Gallus gallus KANSL3 – Uncharacterized protein

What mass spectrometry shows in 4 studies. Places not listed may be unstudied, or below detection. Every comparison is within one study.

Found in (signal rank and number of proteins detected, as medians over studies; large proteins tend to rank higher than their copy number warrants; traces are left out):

- DT40 cells [rank 4000 of 6100 (1 study)]
- midbrain [rank 4000 of 5800 (1 study)]
- chondrogenic micromass culture [rank 4100 of 5900 (1 study)]

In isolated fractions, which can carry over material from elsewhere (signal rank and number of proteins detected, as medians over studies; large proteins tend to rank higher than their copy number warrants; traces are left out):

- DT40 cells, chromatin [rank 1300 of 5700 (1 study)]

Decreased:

- chondrogenic micromass cultures from chicken embryonic limb bud chondroprogenitor cells; day 6 vs day 1 of chondrogenic culture: 2.2x (n=3)